LOC100780873 Glutamine synthetase, Glycine max

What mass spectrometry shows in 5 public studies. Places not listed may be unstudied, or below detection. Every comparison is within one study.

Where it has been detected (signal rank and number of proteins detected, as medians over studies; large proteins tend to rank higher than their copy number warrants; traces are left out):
leaf (Glycine max with Tetranychus urticae): rank 96 of 840 (1 study)
leaf: rank 390 of 1800 (4 studies, 48 to 980)
root: rank 1600 of 5500 (1 study)

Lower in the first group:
leaves of soybean plants (Glycine max); Tetranychus urticae infestation (21 days) vs not infested: 2.3× (n=3)